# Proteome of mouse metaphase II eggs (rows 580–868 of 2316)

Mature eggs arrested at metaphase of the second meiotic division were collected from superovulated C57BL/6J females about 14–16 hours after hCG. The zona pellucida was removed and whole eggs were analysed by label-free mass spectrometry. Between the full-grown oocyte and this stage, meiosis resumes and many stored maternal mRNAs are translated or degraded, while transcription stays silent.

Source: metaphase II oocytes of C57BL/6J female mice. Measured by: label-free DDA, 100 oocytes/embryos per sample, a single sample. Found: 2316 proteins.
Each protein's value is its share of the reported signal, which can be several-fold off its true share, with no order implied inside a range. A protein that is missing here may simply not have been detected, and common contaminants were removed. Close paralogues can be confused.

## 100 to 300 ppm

• Abcf3
• Acot7
• Acot8
• Aimp1
• Aip
• Aldh6a1
• Ano10
• Arhgap12
• Arpc2
• Aspscr1
• Atp5po
• Banf1
• Bmp15
• Bola2
• Camk2g
• Capza2
• Capzb
• Cbr1
• Cdc37
• Cdo1
• Cdv3
• Chchd2
• Chchd3
• Chdh
• Clpb
• Clta
• Clybl
• Cmpk1
• Cnot1
• Cope
• Copz1
• Coro1c
• Cox17
• Cox5b
• Cpa1
• Cycs
• Dctn2
• Ddx4
• Dync1i2
• Eef2k
• Eif2s2
• Eif3j1/Eif3j2
• Eif3l
• Eif4g1
• Elmod2
• Etfb
• Fdft1
• Fis1
• Fkbp1a
• Flna
• Fsd1
• Gdi1
• Gfpt1
• Gnb1
• Gsr
• H2ac20/Hist2h2aa1
• Hectd1
• Hibadh
• Hnrnpk
• Hook1
• Idh3g
• Itpr1
• Khdc1c
• Lamtor1
• Letm1
• Lyplal1
• Mapk1
• Mapre1
• Mapre2
• Mcm6
• Me1
• Micu2
• Mtap
• Naa50
• Nars1
• Ndufs1
• Nedd8
• Nipsnap1
• Nln
• Npepps
• Nrdc
• Nucb1
• Osbpl8
• Pak1
• Pcca
• Pdha1
• Pdpk1
• Pdxdc1
• Pex14
• Pfdn6
• Pfkl
• Pik3cd
• Ppp1r7
• Prkcsh
• Psmb3
• Psmb4
• Psmc4
• Psmd3
• Ptpn11
• Puf60
• Rac1/Rac3/Rac2
• Ranbp1
• Rpl10a
• Rpl17
• Rpl18
• Rpl23
• Rpl31
• Rpl6
• Rpl7
• Rpl9
• Rps10
• Rps12
• Rps14
• Rps20
• Rps25
• Rps6
• Rps7
• RTRAF
• Ruvbl1
• Ruvbl2
• Scp2
• Sdha
• Sec13
• Ski
• Slc12a9
• Slc25a15
• Srprb
• Ssb
• Strap
• Tacc2
• Tfam
• Tmed9
• Tnpo1
• Trim28
• Tsn
• Ttll12
• Txnl1
• Ube2l3
• Ube2s
• Usp19
• Vamp3/Vamp2
• Zp2
• Zp3

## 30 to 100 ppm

• Aars1
• Abcd3
• Abhd12
• Acaa1a
• Aimp2
• Akr1b8
• Aldh4a1
• Ap1m2
• Ap2b1
• Arih1
• Arl1
• Arl3
• Arpc1b
• Atad1
• Atp5me
• Atp6ap1
• Atp6v1e1
• Atp6v1f
• Atp6v1h
• Blmh
• Bscl2
• Calu
• Cars1
• Cast
• Ccdc6
• Chchd6
• Ciao2b
• Cmas
• Cnn3
• Copg2
• Cox6b1
• Csnk2a1
• Czib
• Dbi
• Dcp1a
• Dctn1
• Degs1
• Depdc7
• Dppa3
• Dync1li1
• Dynlrb1
• Echdc3
• Ehd4
• Eif1
• Eif3a
• Eif6
• Epb41l2
• Esd
• Esyt1
• Faah
• Fam162a
• Fip1l1
• Gcc2
• Gpx1
• Hist1h2bp/H2bc12/H2bc4/…
• Hm13
• Hnrnph1
• Hspa2
• Iah1
• Iars2
• Ivd
• Jpt1
• Klhdc2
• Kntc1
• Kpna6
• Lamtor2
• Lamtor5
• Lancl1
• Lancl2
• Lars1
• Ldha
• Lsm3
• Lypla1
• Lypla2
• Mad2l1
• Mtco1
• Myo10
• Myo6
• Nadk2
• Ndufa10
• Ndufs2
• Ndufs3
• Nfs1
• Ngly1
• Nploc4
• Npm1
• Nup93
• Ostf1
• Paics
• Pcmt1
• Pgp
• Phpt1
• Por
• Ppp5c
• Prdx6
• Psma3
• Psma4
• Psmb1
• Psmb6
• Psme3
• Rab10
• Rab22a
• Rbpms2
• Rcn2
• Rfpl4a
• Rhot2
• Rnf121
• Rpl11
• Rpl13a
• Rpl14
• Rpl18a
• Rpl19
• Rpl23a
• Rpl27a
• Rpl7a
• Rplp1
• Rps13
• Rps16
• Rps19
• Rrm2b
• Sec23a
• Sel1l
• Slbp
• Slc44a2
• Snx12
• Snx9
• Specc1l
• Spr
• Ssrp1
• Stt3b
• Stx12
• Sumo3
• Supt16h
• Supv3l1
• Tbcd
• Tcl1b1
• Tln2
• Trap1
• Txndc17
• Ube2i
• Ube2v1/Ube2v2
• Ubxn4
• Wars1
• Wdr5
• Ybx3
• Znrd2